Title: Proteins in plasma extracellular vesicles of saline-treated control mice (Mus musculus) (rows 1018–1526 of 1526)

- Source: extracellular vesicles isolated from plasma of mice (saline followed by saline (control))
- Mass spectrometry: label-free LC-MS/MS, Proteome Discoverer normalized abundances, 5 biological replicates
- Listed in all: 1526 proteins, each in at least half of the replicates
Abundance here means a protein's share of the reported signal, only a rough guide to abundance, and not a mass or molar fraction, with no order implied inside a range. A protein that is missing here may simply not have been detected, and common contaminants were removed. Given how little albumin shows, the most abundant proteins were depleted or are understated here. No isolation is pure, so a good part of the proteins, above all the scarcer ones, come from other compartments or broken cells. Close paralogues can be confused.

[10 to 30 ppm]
gene name	protein
Arhgef1	Rho guanine nucleotide exchange factor 1
Atp6v1c1	V-type proton ATPase subunit C 1
Cc2d1b	Coiled-coil and C2 domain-containing protein 1B
Cd36	Platelet glycoprotein 4
Cd47	Integrin-associated protein
Cul3	Cullin-3
Dmtn	Dematin
Dop1b	Protein DOP1B
Eif3g	Eukaryotic translation initiation factor 3 subunit G
Eif3h	Eukaryotic translation initiation factor 3 subunit H
Fam107b	Protein FAM107B
FAM120A	Constitutive coactivator of PPAR-gamma-like protein 1
Fbxo7	F-box only protein 7
Fen1	Flap endonuclease 1
Gsk3b	Glycogen synthase kinase-3 beta
Hdgfl2	Hepatoma-derived growth factor-related protein 2
Hnrnpa0	Heterogeneous nuclear ribonucleoprotein A0
Ighv1-18	Immunoglobulin heavy variable V1-18
Ighv10-1	Immunoglobulin heavy variable 10-1
Ighv3-6	Ig heavy chain V region 3-6
Myo18a	Unconventional myosin-XVIIIa
Nmt2	Glycylpeptide N-tetradecanoyltransferase 2
Pank2	Pantothenate kinase 2, mitochondrial
Phb2	Prohibitin-2
Ppp1cb	Serine/threonine-protein phosphatase PP1-beta catalytic subunit
Prkacb	cAMP-dependent protein kinase catalytic subunit beta
Qars1	Glutamine--tRNA ligase
Rab5a	Ras-related protein Rab-5A
Rpl21	Large ribosomal subunit protein eL21
Rps9	Small ribosomal subunit protein uS4
Scamp3	Secretory carrier-associated membrane protein 3
Serpina11	Serpin A11
Sf3b3	Splicing factor 3B subunit 3
Sh3bp1	SH3 domain-binding protein 1
Stmn1	Stathmin
Swap70	Switch-associated protein 70
Tcerg1	Transcription elongation regulator 1
Tnfaip8l2	Tumor necrosis factor alpha-induced protein 8-like protein 2
Usp9x	Ubiquitin carboxyl-terminal hydrolase 9X
Vat1	Synaptic vesicle membrane protein VAT-1 homolog
Vps25	Vacuolar protein-sorting-associated protein 25
Zfand1	AN1-type zinc finger protein 1

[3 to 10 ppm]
symbol	protein
Abcf2	ATP-binding cassette sub-family F member 2
Acaa1b	3-ketoacyl-CoA thiolase B, peroxisomal
Aco2	Aconitate hydratase, mitochondrial
Acsl4	Long-chain-fatty-acid--CoA ligase 4
Adsl	Adenylosuccinate lyase
Agfg1	Arf-GAP domain and FG repeat-containing protein 1
Ahnak2	AHNAK nucleoprotein 2
AI182371	Expressed sequence AI182371
Akap10	A-kinase anchor protein 10, mitochondrial
Aldh1a7	Aldehyde dehydrogenase, cytosolic 1
Ap1b1	AP-1 complex subunit beta-1
Apbb1ip	Amyloid beta A4 precursor protein-binding family B member 1-interacting protein
Apcs	Serum amyloid P-component
Apoc4	Apolipoprotein C-IV
Arl6ip5	PRA1 family protein 3
Atp1b1	Sodium/potassium-transporting ATPase subunit beta-1
Atp5f1a	ATP synthase F(1) complex subunit alpha, mitochondrial
Atp5mpl	ATP synthase membrane subunit 6.8PL
Atp5o	ATP synthase subunit O, mitochondrial
Atp6v1g1	V-type proton ATPase subunit G 1
Atpif1	ATP synthase F1 subunit epsilon
Bdh1	D-beta-hydroxybutyrate dehydrogenase, mitochondrial
Bst2	Bone marrow stromal antigen 2
C1s1	Complement C1s-1 subcomponent
C6	Complement component C6
Capg	Macrophage-capping protein
Capza1	F-actin-capping protein subunit alpha
Cbx5	Chromobox protein homolog 5
Ccdc124	Coiled-coil domain-containing protein 124
Cd151	CD151 antigen
Cd2ap	CD2-associated protein
Cd38	ADP-ribosyl cyclase/cyclic ADP-ribose hydrolase 1
Cfap44	Cilia- and flagella-associated protein 44
Cideb	Lipid transferase CIDEB
Cisd1	CDGSH iron-sulfur domain-containing protein 1
Ckmt2	Creatine kinase S-type, mitochondrial
Cnn2	Calponin-2
Coasy	Bifunctional coenzyme A synthase
Col1a1	Collagen alpha-1(I) chain
Colec10	Collectin-10
Cps1	Carbamoyl-phosphate synthase [ammonia], mitochondrial
Crnkl1	Crooked neck-like protein 1
Cs	Citrate synthase, mitochondrial
Cst3	Cystatin-C
Cst6	Cystatin E/M
Ctla2a	Protein CTLA-2-alpha
Ctsl	Procathepsin L
Cwf19l1	CWF19-like protein 1
Cyp1a2	Cytochrome P450 1A2
Cyp2b9	Cytochrome P450 2B9
Cyp2c70	Cytochrome P450 2C70
Ddx42	ATP-dependent RNA helicase DDX42
Dhrs4	Dehydrogenase/reductase SDR family member 4
Dnajc1	DnaJ homolog subfamily C member 1
Dnajc7	DnaJ homolog subfamily C member 7
Dnajc9	DnaJ homolog subfamily C member 9
Dnase1l3	Deoxyribonuclease gamma
Dnmt1	DNA (cytosine-5)-methyltransferase 1
Drap1	Dr1-associated corepressor
Dusp23	Dual specificity protein phosphatase 23
Eef1e1	Eukaryotic translation elongation factor 1 epsilon-1
Eif1a	Eukaryotic translation initiation factor 4C
Eif2b1	Translation initiation factor eIF2B subunit alpha
Eif2b2	Translation initiation factor eIF2B subunit beta
Eif3i	Eukaryotic translation initiation factor 3 subunit I
Eif3k	Eukaryotic translation initiation factor 3 subunit K
Eif3m	Eukaryotic translation initiation factor 3 subunit M
Eif4a1	Eukaryotic initiation factor 4A-I
Eif4g2	Eukaryotic translation initiation factor 4 gamma 2
Elavl1	ELAV-like protein 1
Fam98a	Protein FAM98A
Fam98b	Protein FAM98B
Fcer1g	High affinity immunoglobulin epsilon receptor subunit gamma
Fdps	Farnesyl pyrophosphate synthase
Fmo1	Flavin-containing monooxygenase 1
Fnbp1	Formin-binding protein 1
Fndc1	Fibronectin type III domain-containing 1
Fundc2	FUN14 domain-containing protein 2
G3bp2	Ras GTPase-activating protein-binding protein 2
Gbp7	Guanylate-binding protein 7
Gimap4	GTPase IMAP family member 4
Gimap7	GTPase, IMAP family member 7
Glo1	Lactoylglutathione lyase
Gltp	Glycolipid transfer protein
Gm10358	Glyceraldehyde-3-phosphate dehydrogenase
Gm3839	Glyceraldehyde-3-phosphate dehydrogenase
Gmpr	GMP reductase 1
Gpx5	Epididymal secretory glutathione peroxidase
Grid1	Glutamate receptor ionotropic, delta-1
Grk2	Beta-adrenergic receptor kinase 1
Gsk3a	Glycogen synthase kinase-3 alpha
Gstp1	Glutathione S-transferase P 1
Gtpbp2	GTP-binding protein 2
H1-5	Histone H1.5
Hadh	Hydroxyacyl-coenzyme A dehydrogenase, mitochondrial
Hars1	Histidine--tRNA ligase, cytoplasmic
Hgfac	Hepatocyte growth factor activator serine protease
Hmgb3	High mobility group protein B3
Hnrnpll	Heterogeneous nuclear ribonucleoprotein L-like
Hsd17b13	17-beta-hydroxysteroid dehydrogenase 13
Hsd17b4	Peroxisomal multifunctional enzyme type 2
Hypk	Huntingtin-interacting protein K
Ifi204	Interferon-activable protein 204
Ighv1-5	Immunoglobulin heavy variable V1-5
Ighv1-62-2	Immunoglobulin heavy variable 1-62-2
Ighv1-67	Immunoglobulin heavy variable V1-67
Ighv14-1	Immunoglobulin heavy variable 14-1
Ighv2-5	Immunoglobulin heavy variable 2-5
Ighv5-9	Immunoglobulin heavy variable 5-9
Ighv8-11	Immunoglobulin heavy variable V8-11
Igkv2-137	Immunoglobulin kappa chain variable 2-137
Igkv4-55	Immunoglobulin kappa variable 4-55
Igkv4-63	Immunoglobulin kappa variable 4-63
Igkv4-70	Immunoglobulin kappa chain variable 4-70
Igkv5-39	Immunoglobulin kappa variable 5-39
Igkv6-23	Immunoglobulin kappa variable 6-23
Igkv6-25	Immunoglobulin kappa chain variable 6-25
Igkv8-19	Immunoglobulin kappa variable 8-19
Igkv8-21	Immunoglobulin kappa variable 8-21
Igkv9-124	Immunoglobulin kappa chain variable 9-124
Ilf2	Interleukin enhancer-binding factor 2
Impdh2	Inosine-5'-monophosphate dehydrogenase 2
Iqgap2	Ras GTPase-activating-like protein IQGAP2
Iqsec3	IQ motif and SEC7 domain-containing protein 3
Ist1	IST1 homolog
Jchain	Immunoglobulin J chain
Klc1	Kinesin light chain
Klc2	Kinesin light chain 2
Kng2	Bradykinin
Ktn1	Kinectin
Lbr	Delta(14)-sterol reductase LBR
Ldb3	LIM domain-binding protein 3
Lgals9	Galectin-9
Lipe	Hormone-sensitive lipase
Lmnb1	Lamin-B1
Lsm3	U6 snRNA-associated Sm-like protein LSm3
Lsm7	U6 snRNA-associated Sm-like protein LSm7
Luc7l3	Luc7-like protein 3
Map7d1	MAP7 domain-containing protein 1
Mark2	Serine/threonine-protein kinase MARK2
Mat1a	S-adenosylmethionine synthase isoform type-1
Mettl7a1	Methyltransferase-like 7A1
Mgp	Matrix Gla protein
Mgst1	Microsomal glutathione S-transferase 1
Mib1	E3 ubiquitin-protein ligase MIB1
Mob3a	MOB kinase activator 3A
Mpc2	Mitochondrial pyruvate carrier 2
Mpo	Myeloperoxidase
Mpst	3-mercaptopyruvate sulfurtransferase
Msi2	RNA-binding protein Musashi homolog 2
Mtor	Serine/threonine-protein kinase mTOR
Myh3	Myosin-3
Myh8	Myosin-8
Myl12b	Myosin regulatory light chain 12B
Naa25	N-alpha-acetyltransferase 25, NatB auxiliary subunit
Naalad2	N-acetylated-alpha-linked acidic dipeptidase 2
Nampt	Nicotinamide phosphoribosyltransferase
Nck1	SH2/SH3 adapter protein Nck1
Ndufa8	NADH dehydrogenase [ubiquinone] 1 alpha subcomplex subunit 8
Nemf	Ribosome quality control complex subunit NEMF
Nipsnap1	Protein NipSnap homolog 1
Nolc1	Nucleolar and coiled-body phosphoprotein 1
Nop58	Nucleolar protein 58
Notum	Palmitoleoyl-protein carboxylesterase NOTUM
Npy	Pro-neuropeptide Y
Nudt21	Cleavage and polyadenylation specificity factor subunit 5
Oard1	ADP-ribose glycohydrolase OARD1
Oas1g	2'-5' oligoadenylate synthase
Otud7b	OTU domain-containing protein 7B
P01791	Ig heavy chain V region HPCM6
P18528	Ig heavy chain V region 6.96
Pacs2	Phosphofurin acidic cluster sorting protein 2
Pacsin3	Protein kinase C and casein kinase II substrate protein 3
Paip1	Polyadenylate-binding protein-interacting protein 1
Papss2	Bifunctional 3'-phosphoadenosine 5'-phosphosulfate synthase 2
Parva	Alpha-parvin
Pcsk9	Proprotein convertase subtilisin/kexin type 9
Pcyt1a	Choline-phosphate cytidylyltransferase A
Pdcd4	Programmed cell death protein 4
Pfkl	ATP-dependent 6-phosphofructokinase, liver type
Pgk1	Phosphoglycerate kinase 1
Phax	Phosphorylated adapter RNA export protein
Phospho1	Phosphoethanolamine/phosphocholine phosphatase
Pin1	Peptidyl-prolyl cis-trans isomerase NIMA-interacting 1
Pip5k1a	Phosphatidylinositol 4-phosphate 5-kinase type-1 alpha
Pklr	Pyruvate kinase PKLR
Pla2g4c	Cytosolic phospholipase A2 gamma
Plekhj1	Pleckstrin homology domain-containing family J member 1
Poglut2	Protein O-glucosyltransferase 2
Ppfia1	Ppfia1 protein
Ppil4	Peptidyl-prolyl cis-trans isomerase-like 4
Ppp1cc	Serine/threonine-protein phosphatase PP1-gamma catalytic subunit
Ppp2r5d	Serine/threonine-protein phosphatase 2A 56 kDa regulatory subunit
Proz	Vitamin K-dependent protein Z
Prps2	Ribose-phosphate pyrophosphokinase 2
Prpsap2	Phosphoribosyl pyrophosphate synthase-associated protein 2
Prrc2c	Protein PRRC2C
Prxl2a	Peroxiredoxin-like 2A
Psip1	PC4 and SFRS1-interacting protein
Psma1	Proteasome subunit alpha type-1
Psmd3	26S proteasome non-ATPase regulatory subunit 3
Pstpip2	Proline-serine-threonine phosphatase-interacting protein 2
Ptbp3	Polypyrimidine tract-binding protein 3
Ptprd	Receptor-type tyrosine-protein phosphatase delta
Ptrhd1	Putative peptidyl-tRNA hydrolase PTRHD1
Pwp1	Periodic tryptophan protein 1 homolog
Qpct	Glutaminyl-peptide cyclotransferase
Rab1b	Ras-related protein Rab-1B
Rab6a	Ras-related protein Rab-6A
Rab7a	Ras-related protein Rab-7a
Rbm8a	RNA-binding protein 8A
Reep6	Receptor expression-enhancing protein 6
Reg3g	Regenerating islet-derived protein 3-gamma
Reps1	RalBP1-associated Eps domain-containing protein 1
Rfesd	Rieske domain-containing protein
Rgs18	Regulator of G-protein signaling 18
Rpl13a	60S ribosomal protein L13a
Rpl19	Large ribosomal subunit protein eL19
Rpl30	Large ribosomal subunit protein eL30
Rpl35	Large ribosomal subunit protein uL29
Rps24	Small ribosomal subunit protein eS24
Rps6	Small ribosomal subunit protein eS6
RtcA	RNA 3'-terminal phosphate cyclase
Rtn4	Reticulon-4
Rtp4	Receptor-transporting protein 4
RTRAF	RNA transcription, translation and transport factor protein
Rwdd4	RWD domain-containing protein 4
S100a16	Protein S100-A16
S100a6	Protein S100-A6
Sacm1l	Phosphatidylinositol-3-phosphatase SAC1
Samhd1	Deoxynucleoside triphosphate triphosphohydrolase SAMHD1
Scp2	Sterol carrier protein 2
Sds	L-serine dehydratase/L-threonine deaminase
Sec22b	Vesicle-trafficking protein SEC22b
Septin8	Septin-8
Serinc3	Serine incorporator 3
Serpina1b	Alpha-1-antitrypsin 1-2
Setd3	Actin-histidine N-methyltransferase
Shoc2	Leucine-rich repeat protein SHOC-2
Slc14a1	Urea transporter 1
Slc16a10	Monocarboxylate transporter 10
Slc25a5	ADP/ATP translocase 2
Slc27a5	Long-chain fatty acid transport protein 5
Slc29a1	Equilibrative nucleoside transporter 1
Smap2	Stromal membrane-associated protein 2
Smyd1	Histone-lysine N-methyltransferase Smyd1
Snrpb	Small nuclear ribonucleoprotein-associated protein B
Snrpc	U1 small nuclear ribonucleoprotein C
Snrpg	Small nuclear ribonucleoprotein G
Snx2	Sorting nexin-2
Srp14	Signal recognition particle 14 kDa protein
Srsf5	Serine/arginine-rich splicing factor 5
Stxbp1	Syntaxin-binding protein 1
Stxbp3	Syntaxin-binding protein 3
Tagln2	Transgelin-2
Tars3	Threonine--tRNA ligase 2, cytoplasmic
Tcof1	Treacle protein
Thrap3	Thyroid hormone receptor-associated protein 3
Thumpd3	tRNA (guanine(6)-N(2))-methyltransferase THUMP3
Timm13	Mitochondrial import inner membrane translocase subunit Tim13
Tmpo	Lamina-associated polypeptide 2, isoforms beta/delta/epsilon/gamma
Tnfaip2	Tumor necrosis factor alpha-induced protein 2
Tnnc2	Troponin C, skeletal muscle
Tra2b	Transformer-2 protein homolog beta
Trdn	Triadin
Tspan33	Tetraspanin-33
Ttc9c	Tetratricopeptide repeat protein 9C
Ube2m	NEDD8-conjugating enzyme Ubc12
Ublcp1	Ubiquitin-like domain-containing CTD phosphatase 1
Ubxn1	UBX domain-containing protein 1
Ubxn6	UBX domain-containing protein 6
Upf3b	UPF3 regulator of nonsense transcripts homolog B (yeast)
Uqcrc2	Cytochrome b-c1 complex subunit 2, mitochondrial
Vamp3	Vesicle-associated membrane protein 3
Vamp8	Vesicle-associated membrane protein 8
Xaf1	XIAP-associated factor 1
Xpo4	Exportin-4
Ybx3	Y-box-binding protein 3
Ythdf1	YTH domain-containing family protein 1
Zfand2b	AN1-type zinc finger protein 2B

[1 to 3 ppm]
gene	protein
Adgrv1	Adhesion G-protein coupled receptor V1
Akap13	A-kinase anchor protein 13
Angptl4	Angiopoietin-related protein 4
Apof	Apolipoprotein F
Arfgef2	Brefeldin A-inhibited guanine nucleotide-exchange protein 2
Asgr1	Asialoglycoprotein receptor 1
Atp2b4	Plasma membrane calcium-transporting ATPase 4
Atp5mk	ATP synthase F(0) complex subunit k, mitochondrial
Banf1	Barrier-to-autointegration factor
Blmh	Bleomycin hydrolase
Capn5	Calpain-5
Capzb	F-actin-capping protein subunit beta
Casp7	Caspase-7
Cct5	T-complex protein 1 subunit epsilon
Cct8	T-complex protein 1 subunit theta
Cd3e	T-cell surface glycoprotein CD3 epsilon chain
Cd5	T-cell surface glycoprotein CD5
Cd81	CD81 antigen
Cdc37	Hsp90 co-chaperone Cdc37
Chmp6	Charged multivesicular body protein 6
Clec3a	C-type lectin domain family 3 member A
Clip1	CAP-Gly domain-containing linker protein 1
Cndp2	Cytosolic non-specific dipeptidase
Cryab	Alpha-crystallin B chain
Csde1	Cold shock domain-containing protein E1
Csk	Tyrosine-protein kinase CSK
Cyc1	Cytochrome c1, heme protein, mitochondrial
Cyp2c69	Cytochrome P450, family 2, subfamily c, polypeptide 69
Dld	Dihydrolipoyl dehydrogenase, mitochondrial
Dmkn	Dermokine
Eci1	Enoyl-CoA delta isomerase 1, mitochondrial
Efhd2	EF-hand domain-containing protein D2
Eln	Elastin
Ewsr1	RNA-binding protein EWS
Exoc3	Exocyst complex component 3
Fap	Prolyl endopeptidase FAP
Fgf1	Fibroblast growth factor 1
Flii	Protein flightless-1 homolog
Frg1	Protein FRG1
Fxr1	RNA-binding protein FXR1
Gapvd1	GTPase-activating protein and VPS9 domain-containing protein 1
Gp5	Platelet glycoprotein V
Gstm1	Glutathione S-transferase Mu 1
H2-Q10	H-2 class I histocompatibility antigen, Q10 alpha chain
Hal	Histidine ammonia-lyase
Hnrnpul1	Heterogeneous nuclear ribonucleoprotein U-like protein 1
Hpf1	Histone PARylation factor 1
Hsd17b10	3-hydroxyacyl-CoA dehydrogenase type-2
Hsp90aa1	Heat shock protein HSP 90-alpha
Ighv6-6	Immunoglobulin heavy variable 6-6
Ighv7-3	Immunoglobulin heavy variable 7-3
Ighv8-5	Immunoglobulin heavy variable V8-5
Igkv16-104	Immunoglobulin kappa variable 16-104
Igkv4-53	Immunoglobulin kappa variable 4-53
Igkv4-57-1	Immunoglobulin kappa variable 4-57-1
Igkv4-79	Immunoglobulin kappa variable 4-79
Igkv5-43	Immunoglobulin kappa chain variable 5-43
Igkv5-48	Immunoglobulin kappa variable 5-48
Igkv8-27	Immunoglobulin kappa chain variable 8-27
Iglc3	Ig lambda-3 chain C region
Impact	Protein IMPACT
Itpa	Inosine triphosphate pyrophosphatase
Kpna1	Importin subunit alpha-5
Lsm14a	Protein LSM14 homolog A
Lsm4	U6 snRNA-associated Sm-like protein LSm4
Lyn	Tyrosine-protein kinase Lyn
Magohb	Protein mago nashi homolog 2
Map6	Microtubule-associated protein 6
Mcts2	Malignant T-cell-amplified sequence 2
Mob2	MOB kinase activator 2
Myh2	Myosin-2
Myl6b	Myosin light chain 6B
Nherf1	Na(+)/H(+) exchange regulatory cofactor NHE-RF1
Npl	N-acetylneuraminate lyase
Nup107	Nuclear pore complex protein Nup107
Ogfr	Opioid growth factor receptor
P01660	Ig kappa chain V-III region PC 3741/TEPC 111
Pam	Peptidyl-glycine alpha-amidating monooxygenase
Pclo	Protein piccolo
Pde12	2',5'-phosphodiesterase 12
Pdlim3	PDZ and LIM domain protein 3
Pip4k2b	Phosphatidylinositol 5-phosphate 4-kinase type-2 beta
Pln	Phospholamban
Prdx6	Peroxiredoxin-6
Prkra	Interferon-inducible double-stranded RNA-dependent protein kinase activator A
Psma4	Proteasome subunit alpha type-4
Ptges3	Prostaglandin E synthase 3
Ptpn1	Tyrosine-protein phosphatase non-receptor type 1
Pxdn	Peroxidasin homolog
Rab27b	Ras-related protein Rab-27B
Rab31	RAB31, member RAS oncogene family
Rhag	Ammonium transporter Rh type A
Rpl18	Large ribosomal subunit protein eL18
Rps6ka1	Ribosomal protein S6 kinase
Safb2	Scaffold attachment factor B2
Sar1a	GTP-binding protein SAR1a
Sart3	Spliceosome associated factor 3, U4/U6 recycling protein
Scamp1	Secretory carrier-associated membrane protein 1
Scamp2	Secretory carrier-associated membrane protein 2
Selenoh	Selenoprotein H
Sf3a3	Splicing factor 3A subunit 3
Sfrp4	Secreted frizzled-related sequence protein 4
Snrpb2	U2 small nuclear ribonucleoprotein B''
Snrpe	Small nuclear ribonucleoprotein E
Snx1	Sorting nexin-1
Snx15	Sorting nexin-15
Spag7	Sperm-associated antigen 7
Sphk1	Sphingosine kinase 1
Spink1	Serine protease inhibitor Kazal-type 1
Srsf10	Serine/arginine-rich splicing factor 10
Stac3	SH3 and cysteine-rich domain-containing protein 3
Steap3	Metalloreductase STEAP3
Stk26	Serine/threonine-protein kinase 26
Stx11	Syntaxin-11
Taok1	Serine/threonine-protein kinase TAO1
Tbl2	Transducin beta-like protein 2
Tmod1	Tropomodulin-1
Treml1	Trem-like transcript 1 protein
Trim28	Transcription intermediary factor 1-beta
Trmt112	Multifunctional methyltransferase subunit TRM112-like protein
Trnt1	CCA tRNA nucleotidyltransferase 1, mitochondrial
Tspan14	Tetraspanin-14
Tufm	Elongation factor Tu, mitochondrial
Twf1	Twinfilin-1
Ube2i	SUMO-conjugating enzyme UBC9
Ube2l6	Ubiquitin/ISG15-conjugating enzyme E2 L6
Ugt1a6	UDP-glucuronosyltransferase 1A6
Upf1	Regulator of nonsense transcripts 1
Uqcrb	Cytochrome b-c1 complex subunit 7
Usp19	Ubiquitin carboxyl-terminal hydrolase 19
Vapa	Vesicle-associated membrane protein-associated protein A
Vps36	Vacuolar protein-sorting-associated protein 36
Wasl	Actin nucleation-promoting factor WASL

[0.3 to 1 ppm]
gene	description
Acadl	Long-chain specific acyl-CoA dehydrogenase, mitochondrial
Arfgef1	Brefeldin A-inhibited guanine nucleotide-exchange protein 1
Arhgap15	Rho GTPase-activating protein 15
Arhgap17	Rho GTPase-activating protein 17
Arih1	RBR-type E3 ubiquitin transferase
Atp1a1	Sodium/potassium-transporting ATPase subunit alpha-1
Basp1	Brain acid soluble protein 1
Camsap1	Calmodulin-regulated spectrin-associated protein 1
Cp	Ceruloplasmin
Cyp2a22	Cyp2a22 protein
Dab2	Disabled homolog 2
Dbr1	Lariat debranching enzyme
Dok2	Docking protein 2
Gsdma	Gasdermin-A
Hnrnph1	Heterogeneous nuclear ribonucleoprotein H
Ifih1	Interferon-induced helicase C domain-containing protein 1
Katna1	Katanin p60 ATPase-containing subunit A1
Lyar	Cell growth-regulating nucleolar protein
Map1a	Microtubule-associated protein 1A
Plcl2	Inactive phospholipase C-like protein 2
Prkcd	Protein kinase C delta type
Rabl6	Rab-like protein 6
Ralbp1	RalA-binding protein 1
Rhoc	Rho-related GTP-binding protein RhoC
Riok1	Serine/threonine-protein kinase RIO1
Rnf113a2	Ring finger protein 113A2
Shc1	SHC-transforming protein 1
Slco2a1	Solute carrier organic anion transporter family member 2A1
Snx9	Sorting nexin-9
Spg20	Spastic paraplegia 20, spartin (Troyer syndrome) homolog (human)
Spr	Sepiapterin reductase
Tcp1	T-complex protein 1 subunit alpha
Tnfaip8	Tumor necrosis factor alpha-induced protein 8
Tpm1	Tropomyosin alpha-1 chain
Txnrd2	Thioredoxin-disulfide reductase
Ubap2l	Ubiquitin-associated protein 2-like
Vim	Vimentin
Vrk1	Serine/threonine-protein kinase VRK1
Wdr48	WD repeat-containing protein 48
Zc3h4	Zinc finger CCCH domain-containing protein 4

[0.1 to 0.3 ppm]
gene name	protein
Ap2a1	AP-2 complex subunit alpha-1
Decr2	Peroxisomal 2,4-dienoyl-CoA reductase [(3E)-enoyl-CoA-producing]
Gmps	GMP synthase [glutamine-hydrolyzing]
Mb	Myoglobin
Pxk	PX domain-containing protein kinase-like protein
Rbmxl1	RNA binding motif protein, X-linked-like-1
Retsat	All-trans-retinol 13,14-reductase
Sbf1	Myotubularin-related protein 5
Ywhah	14-3-3 protein eta
Zc3h11a	Zinc finger CCCH domain-containing protein 11A

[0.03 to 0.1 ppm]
symbol	protein name
Evl	Ena/VASP-like protein
Golim4	Golgi integral membrane protein 4
Nsd3	Histone-lysine N-methyltransferase NSD3

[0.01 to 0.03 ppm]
gene	protein
Mtss1	Protein MTSS 1